qkr54B, Quaking related 54B, isoform E, Drosophila melanogaster

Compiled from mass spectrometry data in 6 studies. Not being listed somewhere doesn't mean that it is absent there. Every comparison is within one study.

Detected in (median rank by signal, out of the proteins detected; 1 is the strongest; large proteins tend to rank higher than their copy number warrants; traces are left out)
head	#2600 of 5800 (2 studies, 2400 to 2800)
S2R+ cells	#2700 of 4200 (1 study)
prepupa	#4700 of 6900 (1 study)

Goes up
salm knockdown vs wild type — indirect flight muscles of adult Drosophila melanogaster — 1.7x (n=2)

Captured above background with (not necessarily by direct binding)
poly(A:U) vs poly(U) — nucleic acid affinity pull-downs from lysates of Drosophila melanogaster S2 cells — quantified only in poly(A:U) (n=3)